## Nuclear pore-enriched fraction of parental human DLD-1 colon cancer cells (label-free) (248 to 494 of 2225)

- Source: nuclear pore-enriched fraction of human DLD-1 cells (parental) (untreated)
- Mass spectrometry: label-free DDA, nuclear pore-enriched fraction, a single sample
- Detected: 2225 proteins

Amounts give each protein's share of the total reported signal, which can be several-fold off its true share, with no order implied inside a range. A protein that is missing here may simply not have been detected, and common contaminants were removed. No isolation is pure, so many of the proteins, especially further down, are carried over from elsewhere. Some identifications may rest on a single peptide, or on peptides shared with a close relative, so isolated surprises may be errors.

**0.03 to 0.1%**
gene name,description,usual location
AAAS,Aladin,nucleus and nuclear pore complex
AATF,Protein AATF,nucleus and nucleolus
ABLIM1,Actin-binding LIM protein 1,cytoplasm and cytoskeleton
ACTN4,Alpha-actinin-4,nucleus and cytoplasm
ADAR,Double-stranded RNA-specific adenosine deaminase,cytoplasm and nucleus
AFDN,Afadin,cell junction and adherens junction
AIMP1,Aminoacyl tRNA synthase complex-interacting multifunctional protein 1,nucleus and cytoplasm
AP2B1,AP-2 complex subunit beta,cell membrane and membrane
ARGLU1,Arginine and glutamate-rich protein 1,nucleus and chromosome
ARPC2,Actin-related protein 2/3 complex subunit 2,cytoplasm and cytoskeleton
BAZ1A,Bromodomain adjacent to zinc finger domain protein 1A,nucleus
BRD2,Bromodomain-containing protein 2,nucleus and chromosome
BRD4,Bromodomain-containing protein 4,nucleus and chromosome
CBX3,Chromobox protein homolog 3,nucleus
CD55,Complement decay-accelerating factor,cell membrane and secreted
CD59,CD59 glycoprotein,cell membrane and secreted
CDC42BPB,Serine/threonine-protein kinase MRCK beta,cytoplasm and cell membrane
CDCP1,CUB domain-containing protein 1,cell membrane and secreted
CDH1,Cadherin-1,cell junction and adherens junction
CEBPZ,CCAAT/enhancer-binding protein zeta,nucleus
CPSF6,Cleavage and polyadenylation specificity factor subunit 6,nucleus and nucleoplasm
CPSF7,Cleavage and polyadenylation specificity factor subunit 7,nucleus and cytoplasm
CSTF1,Cleavage stimulation factor subunit 1,nucleus
CTNNA1,Catenin alpha-1,cytoplasm and cytoskeleton
CTNND1,Catenin delta-1,cell junction and adherens junction
DARS1,"Aspartate--tRNA ligase, cytoplasmic",cytoplasm and cytosol
DBNL,Drebrin-like protein,cytoplasm and cytoskeleton
DDX46,Probable ATP-dependent RNA helicase DDX46,nucleus and cajal body
DIDO1,Death-inducer obliterator 1,cytoplasm and nucleus
DLG1,Disks large homolog 1,cell membrane and basolateral cell membrane
DPF2,Zinc finger protein ubi-d4,nucleus and cytoplasm
DRG1,Developmentally-regulated GTP-binding protein 1,nucleus and cytoplasm
EEF2,Elongation factor 2,cytoplasm and nucleus
EIF2S2,Eukaryotic translation initiation factor 2 subunit 2,cytoplasm and cytosol
EP400,E1A-binding protein p400,nucleus
EPCAM,Epithelial cell adhesion molecule,lateral cell membrane and cell junction
EXOSC10,Exosome complex component 10,cytoplasm and nucleus
FAM83H,Protein FAM83H,cytoplasm and cytoskeleton
FARSB,Phenylalanine--tRNA ligase beta subunit,cytoplasm
FIP1L1,Pre-mRNA 3'-end-processing factor FIP1,nucleus
FLOT1,Flotillin-1,cell membrane and endosome
GATAD2A,Transcriptional repressor p66-alpha,nucleus and chromosome
GATAD2B,Transcriptional repressor p66-beta,nucleus and chromosome
GRHL2,Grainyhead-like protein 2 homolog,nucleus and membrane
GTF3C1,General transcription factor 3C polypeptide 1,nucleus
GTF3C2,General transcription factor 3C polypeptide 2,nucleus
GTF3C4,General transcription factor 3C polypeptide 4,nucleus
HDAC1,Histone deacetylase 1,nucleus
HDAC2,Histone deacetylase 2,nucleus and cytoplasm
HMGN1,Non-histone chromosomal protein HMG-14,nucleus and cytoplasm
HNRNPAB,Heterogeneous nuclear ribonucleoprotein A/B,nucleus and cytoplasm
IARS1,"Isoleucine--tRNA ligase, cytoplasmic",cytoplasm and cytosol
IK,Protein Red,nucleus and nucleoplasm
KIF2C,Kinesin-like protein KIF2C,cytoplasm and cytoskeleton
KIF4A,Chromosome-associated kinesin KIF4A,nucleus and cytoplasm
LAMB3,Laminin subunit beta-3,secreted and extracellular space
LGALS8,Galectin-8,cytoplasmic vesicle and cytoplasm
MAP2,Microtubule-associated protein 2,cytoplasm and cytoskeleton
MED1,Mediator of RNA polymerase II transcription subunit 1,nucleus
MED12,Mediator of RNA polymerase II transcription subunit 12,nucleus
MED14,Mediator of RNA polymerase II transcription subunit 14,nucleus
METAP1,Methionine aminopeptidase 1,cytoplasm
MLLT3,Protein AF-9,nucleus and chromosome
MORC2,ATPase MORC2,nucleus and cytoplasm
MPHOSPH10,U3 small nucleolar ribonucleoprotein protein MPP10,nucleus and nucleolus
MRE11,Double-strand break repair protein MRE11,nucleus and chromosome
MYADM,Myeloid-associated differentiation marker,membrane
MYH10,Myosin-10,cell projection and lamellipodium
MYL6,Myosin light polypeptide 6,
MYO18A,Unconventional myosin-XVIIIa,Golgi and cytoplasm
NAT10,RNA cytidine acetyltransferase,nucleus and nucleolus
NBN,Nibrin,nucleus and chromosome
NCOA5,Nuclear receptor coactivator 5,nucleus
NIP7,60S ribosome subunit biogenesis protein NIP7 homolog,nucleus and nucleolus
NOL11,Nucleolar protein 11,nucleus and nucleolus
NOL6,Nucleolar protein 6,nucleus and nucleolus
NOP2,28S rRNA (cytosine(4447)-C(5))-methyltransferase,nucleus and nucleolus
NUP107,Nuclear pore complex protein Nup107,nucleus and nuclear pore complex
NUP155,Nuclear pore complex protein Nup155,nucleus and nuclear pore complex
NUP188,Nucleoporin NUP188,nucleus and nuclear pore complex
NUP210,Nuclear pore membrane glycoprotein 210,nucleus and nuclear pore complex
NUP35,Nucleoporin NUP35,nucleus and nuclear pore complex
NUP37,Nucleoporin Nup37,chromosome and centromere
NUP54,Nucleoporin p54,nucleus and nuclear pore complex
NUP58,Nucleoporin p58/p45,nucleus and nuclear pore complex
NUP62,Nuclear pore glycoprotein p62,nucleus and nuclear pore complex
NUP88,Nuclear pore complex protein Nup88,nucleus and nuclear pore complex
OCLN,Occludin,cell membrane and cell junction
PA2G4,Proliferation-associated protein 2G4,cytoplasm and nucleus
PATJ,InaD-like protein,cell junction and tight junction
PBRM1,Protein polybromo-1,nucleus
PCBP1,Poly(rC)-binding protein 1,nucleus and cytoplasm
PCF11,Pre-mRNA cleavage complex 2 protein Pcf11,nucleus
PDLIM5,PDZ and LIM domain protein 5,postsynaptic density and presynapse
PDLIM7,PDZ and LIM domain protein 7,cytoplasm and cytoskeleton
PDS5B,Sister chromatid cohesion protein PDS5 homolog B,nucleus
PHLDB2,Pleckstrin homology-like domain family B member 2,cytoplasm and cell cortex
PKP3,Plakophilin-3,nucleus and cell junction
PLRG1,Pleiotropic regulator 1,nucleus
PNKP,Bifunctional polynucleotide phosphatase/kinase,nucleus and chromosome
PNN,Pinin,nucleus and cell junction
PPHLN1,Periphilin-1,nucleus and cytoplasm
PPP1R10,Serine/threonine-protein phosphatase 1 regulatory subunit 10,nucleus and chromosome
PPP1R12A,Protein phosphatase 1 regulatory subunit 12A,cytoplasm and cytoskeleton
PRPF4,U4/U6 small nuclear ribonucleoprotein Prp4,nucleus
PRSS23,Serine protease 23,secreted
QARS1,Glutamine--tRNA ligase,cytoplasm and cytosol
RAD21,Double-strand-break repair protein rad21 homolog,nucleus and chromosome
RAN,GTP-binding nuclear protein Ran,nucleus and cytoplasm
RANGAP1,Ran GTPase-activating protein 1,cytoplasm and nucleus
RBBP6,E3 ubiquitin-protein ligase RBBP6,nucleus and nucleolus
RBM15,RNA-binding protein 15,nucleus and nucleoplasm
RFC1,Replication factor C subunit 1,nucleus
RIF1,Telomere-associated protein RIF1,nucleus and chromosome
RNPS1,RNA-binding protein with serine-rich domain 1,nucleus and cytoplasm
RPL4,Large ribosomal subunit protein uL4,cytoplasm
RPN1,Dolichyl-diphosphooligosaccharide--protein glycosyltransferase subunit 1,endoplasmic reticulum and melanosome
RPS3A,Small ribosomal subunit protein eS1,cytoplasm and nucleus
RTCB,RNA-splicing ligase RtcB homolog,nucleus and cytoplasm
RUNX2,Runt-related transcription factor 2,nucleus and cytoplasm
RUVBL2,RuvB-like 2,nucleus and nucleoplasm
SAP18,Histone deacetylase complex subunit SAP18,nucleus and cytoplasm
SART1,U4/U6.U5 tri-snRNP-associated protein 1,nucleus
SEC13,Protein SEC13 homolog,cytoplasmic vesicle and copii-coated vesicle membrane
SEH1L,Nucleoporin SEH1,chromosome and centromere
SEPTIN10,Septin-10,cytoplasm and cytoskeleton
SEPTIN8,Septin-8,cytoplasm and cytoskeleton
SERBP1,SERPINE1 mRNA-binding protein 1,cytoplasm and nucleus
SF1,Splicing factor 1,nucleus
SF3A1,Splicing factor 3A subunit 1,nucleus
SHROOM2,Protein Shroom2,apical cell membrane and cell junction
SIN3A,Paired amphipathic helix protein Sin3a,nucleus and nucleolus
SMC6,Structural maintenance of chromosomes protein 6,nucleus and chromosome
SMU1,WD40 repeat-containing protein SMU1,cytoplasm and nucleus
SND1,Staphylococcal nuclease domain-containing protein 1,cytoplasm and nucleus
SQSTM1,Sequestosome-1,cytoplasmic vesicle and autophagosome
SRBD1,S1 RNA-binding domain-containing protein 1,
SUPT5H,Transcription elongation factor SPT5,nucleus
TASOR,Protein TASOR,nucleus and chromosome
TGFBI,Transforming growth factor-beta-induced protein ig-h3,secreted and extracellular space
THOC3,THO complex subunit 3,nucleus
THOC5,THO complex subunit 5,nucleus and cytoplasm
THOC6,THO complex subunit 6,nucleus
TMPO,"c(""Lamina-associated polypeptide 2, isoforms beta/gamma",
TPX2,Targeting protein for Xklp2,nucleus and cytoplasm
TRIM25,E3 ubiquitin/ISG15 ligase TRIM25,cytoplasm and stress granule
U2AF2,Splicing factor U2AF 65 kDa subunit,nucleus
USP39,Ubiquitin carboxyl-terminal hydrolase 39,nucleus
UTP15,U3 small nucleolar RNA-associated protein 15 homolog,nucleus and nucleolus
UTP4,U3 small nucleolar RNA-associated protein 4 homolog,nucleus and nucleolus
VDAC1,Non-selective voltage-gated ion channel VDAC1,mitochondrion and cell membrane
VRK1,Serine/threonine-protein kinase VRK1,nucleus and cytoplasm
WDR1,WD repeat-containing protein 1,cytoplasm and cytoskeleton
WDR33,pre-mRNA 3' end processing protein WDR33,nucleus
WDR75,WD repeat-containing protein 75,nucleus and nucleolus
WDR82,WD repeat-containing protein 82,nucleus and chromosome
XRCC1,DNA repair protein XRCC1,nucleus and chromosome
XRCC5,X-ray repair cross-complementing protein 5,nucleus and nucleolus
XRCC6,X-ray repair cross-complementing protein 6,nucleus and chromosome
XRN2,5'-3' exoribonuclease 2,nucleus and nucleolus
ZC3H11A,Zinc finger CCCH domain-containing protein 11A,nucleus
ZFR,Zinc finger RNA-binding protein,nucleus and cytoplasm
ZMYM2,Zinc finger MYM-type protein 2,nucleus
ZMYND8,MYND-type zinc finger-containing chromatin reader ZMYND8,nucleus and chromosome
ZNF185,Zinc finger protein 185,cytoplasm and cytoskeleton
ZNF207,BUB3-interacting and GLEBS motif-containing protein ZNF207,nucleus and chromosome

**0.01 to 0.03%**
gene,protein,usual location
AKAP2,A-kinase anchor protein 2,
ALDH18A1,Delta-1-pyrroline-5-carboxylate synthase,mitochondrion
ANXA2,Annexin A2,secreted and extracellular space
AP2A2,AP-2 complex subunit alpha-2,cell membrane and membrane
ARPC5,Actin-related protein 2/3 complex subunit 5,cytoplasm and cytoskeleton
ASH2L,Set1/Ash2 histone methyltransferase complex subunit ASH2,nucleus
CANX,Calnexin,endoplasmic reticulum and mitochondrion
CAPZA2,F-actin-capping protein subunit alpha-2,
CCT4,T-complex protein 1 subunit delta,cytoplasm and melanosome
CDC42BPA,Serine/threonine-protein kinase MRCK alpha,cytoplasm and cell projection
CMAS,N-acylneuraminate cytidylyltransferase,nucleus
CPSF2,Cleavage and polyadenylation specificity factor subunit 2,nucleus
DDX18,ATP-dependent RNA helicase DDX18,nucleus and nucleolus
DDX39B,Spliceosome RNA helicase DDX39B,nucleus and cytoplasm
DDX6,Probable ATP-dependent RNA helicase DDX6,cytoplasm and p-body
DNTTIP2,Deoxynucleotidyltransferase terminal-interacting protein 2,nucleus and nucleolus
DPYSL2,Dihydropyrimidinase-related protein 2,cytoplasm and cytosol
EEF1A1,Elongation factor 1-alpha 1,cytoplasm and nucleus
EIF2S1,Eukaryotic translation initiation factor 2 subunit 1,cytoplasm and stress granule
EIF4A3,Eukaryotic initiation factor 4A-III,nucleus and cytoplasm
EPB41,Protein 4.1,cytoplasm and cytoskeleton
EVPL,Envoplakin,cell junction and desmosome
FEN1,Flap endonuclease 1,nucleus and nucleolus
FLOT2,Flotillin-2,cell membrane and membrane
FXR1,RNA-binding protein FXR1,cytoplasm and cytoplasmic ribonucleoprotein granule
GTF3C5,General transcription factor 3C polypeptide 5,nucleus
HMGN2,Non-histone chromosomal protein HMG-17,nucleus and cytoplasm
HNRNPM,Heterogeneous nuclear ribonucleoprotein M,nucleus and nucleolus
HSP90AA1,Heat shock protein HSP 90-alpha,nucleus and cytoplasm
HSPB1,Heat shock protein beta-1,cytoplasm and nucleus
ITGB4,Integrin beta-4,cell membrane and cell junction
KARS1,Lysine--tRNA ligase,cytoplasm and cytosol
KDM2A,Lysine-specific demethylase 2A,nucleus and nucleoplasm
KIAA1217,Sickle tail protein homolog,cytoplasm and cytoskeleton
LGALS3,Galectin-3,cytoplasm and nucleus
LLGL2,LLGL scribble cell polarity complex component 2,cytoplasm
LSR,Lipolysis-stimulated lipoprotein receptor,cell membrane and cell junction
MAP7,Ensconsin,cytoplasm and perinuclear region
MDC1,Mediator of DNA damage checkpoint protein 1,nucleus and chromosome
MED17,Mediator of RNA polymerase II transcription subunit 17,nucleus
MPHOSPH8,M-phase phosphoprotein 8,nucleus and chromosome
MTA1,Metastasis-associated protein MTA1,nucleus and cytoplasm
MTDH,Protein LYRIC,endoplasmic reticulum and nucleus
NHS,Actin remodeling regulator NHS,apical cell membrane and cell projection
NKRF,NF-kappa-B-repressing factor,nucleus and nucleolus
NUP43,Nucleoporin Nup43,chromosome and centromere
NUP50,Nuclear pore complex protein Nup50,nucleus and nuclear pore complex
PHF3,PHD finger protein 3,
PLEKHA5,Pleckstrin homology domain-containing family A member 5,cytoplasm
POLR1B,DNA-directed RNA polymerase I subunit RPA2,nucleus and nucleolus
POLR1G,DNA-directed RNA polymerase I subunit RPA34,nucleus and nucleolus
RARS1,"Arginine--tRNA ligase, cytoplasmic",cytoplasm and cytosol
RBBP5,Retinoblastoma-binding protein 5,nucleus
RBM26,RNA-binding protein 26,
RBM33,RNA-binding protein 33,nucleus and cytoplasm
RDX,Radixin,cell membrane and cytoplasm
RNF20,E3 ubiquitin-protein ligase BRE1A,nucleus
RNF40,E3 ubiquitin-protein ligase BRE1B,nucleus
RPL3,Large ribosomal subunit protein uL3,nucleus and nucleolus
RPS9,Small ribosomal subunit protein uS4,cytoplasm and nucleus
SARG,Specifically androgen-regulated gene protein,cytoplasm
SH3KBP1,SH3 domain-containing kinase-binding protein 1,cytoplasm and cytoskeleton
SLC16A1,Monocarboxylate transporter 1,cell membrane and basolateral cell membrane
SMARCA2,SWI/SNF-related matrix-associated actin-dependent regulator of chromatin subfamily A member 2,nucleus
SON,Protein SON,nucleus
SRSF1,Serine/arginine-rich splicing factor 1,cytoplasm and nucleus
SRSF11,Serine/arginine-rich splicing factor 11,nucleus
SRSF7,Serine/arginine-rich splicing factor 7,nucleus and cytoplasm
STT3B,Dolichyl-diphosphooligosaccharide--protein glycosyltransferase subunit STT3B,endoplasmic reticulum
TAF5,Transcription initiation factor TFIID subunit 5,nucleus
TMEM209,Transmembrane protein 209,membrane and nucleus
TNKS1BP1,182 kDa tankyrase-1-binding protein,nucleus and cytoplasm
TOE1,Target of EGR1 protein 1,nucleus and nucleolus
TOX4,TOX high mobility group box family member 4,nucleus and chromosome
TUBA1C,Tubulin alpha-1C chain,cytoplasm and cytoskeleton
TWF1,Twinfilin-1,cytoplasm and cytoskeleton
UBAP2L,Ubiquitin-associated protein 2-like,nucleus and chromosome
UTP18,U3 small nucleolar RNA-associated protein 18 homolog,nucleus and nucleolus
VILL,Villin-like protein,
WBP11,WW domain-binding protein 11,nucleus and cytoplasm
YARS1,"Tyrosine--tRNA ligase, cytoplasmic",cytoplasm and nucleus